# Drosophila melanogaster Lerp (Lysosomal enzyme receptor protein, isoform E)

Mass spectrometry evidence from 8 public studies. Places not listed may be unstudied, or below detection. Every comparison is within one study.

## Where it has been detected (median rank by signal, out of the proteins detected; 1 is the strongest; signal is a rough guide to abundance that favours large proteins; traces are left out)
• midgut; #890 of 1900 (2 studies, 860 to 920)
• male accessory gland; #960 of 1600 (1 study)
• head; #3200 of 5800 (2 studies, 2900 to 3600)
• testis; #3700 of 5700 (1 study)

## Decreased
• P. entomophila infection (6 h) vs uninfected [dissected guts of adult male Drosophila melanogaster]: 1.6-fold (n=5)
• P. entomophila infection (16 h) vs uninfected [dissected guts of adult male Drosophila melanogaster]: 2.3-fold (n=5)
• P. entomophila infection (16 h) vs uninfected [dissected guts of adult female Drosophila melanogaster]: 2.1-fold (n=5)

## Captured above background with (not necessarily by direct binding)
• MIM-Emerald pull-down vs yw control pull-down [anti-GFP pull-downs from salivary glands of third instar Drosophila melanogaster larvae]: 4.5-fold (n=4)